# Spata24 (Spermatogenesis-associated protein 24), Rattus norvegicus

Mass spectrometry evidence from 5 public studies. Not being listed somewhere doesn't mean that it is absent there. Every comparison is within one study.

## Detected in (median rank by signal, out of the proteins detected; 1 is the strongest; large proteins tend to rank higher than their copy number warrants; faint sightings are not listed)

• testis	rank 1700 of 3000 (4 studies, 1200 to 3500)

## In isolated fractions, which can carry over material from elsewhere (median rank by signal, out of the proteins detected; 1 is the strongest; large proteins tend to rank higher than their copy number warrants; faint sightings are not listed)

• spermatids, manchette	rank 330 of 1700 (1 study)

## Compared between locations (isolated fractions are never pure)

• testis vs liver, both fresh frozen, in Rattus norvegicus: quantified only in testis frozen (n=4)